# Human herpesvirus 1 UL21, Tegument protein UL21

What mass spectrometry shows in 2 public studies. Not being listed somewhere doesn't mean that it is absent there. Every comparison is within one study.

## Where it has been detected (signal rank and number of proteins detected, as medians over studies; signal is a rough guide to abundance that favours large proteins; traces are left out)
- iPSC-derived neurons (Homo sapiens with Human alphaherpesvirus 1)  #2500 of 8400 (1 study)
- monocyte-derived mature dendritic cells (Homo sapiens with Human alphaherpesvirus 2)  #2500 of 3800 (1 study)

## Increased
- HSV-1 (MOI 0.1, 5 days) vs mock infection — human iPSC-derived (KOLF2.1J) neurons differentiated for 21 days — 26-fold (n=3)
- HSV-1 (MOI 1, 5 days) vs mock infection — human iPSC-derived (KOLF2.1J) neurons differentiated for 21 days — 30-fold (n=3)
- HSV-1 (MOI 5, 5 days) vs mock infection — human iPSC-derived (KOLF2.1J) neurons differentiated for 21 days — 32-fold (n=3)
- HSV-2 infection (16 h) vs mock infection — monocyte-derived mature dendritic cells generated in culture from human blood — quantified only in HSV-2 16 h (n=3)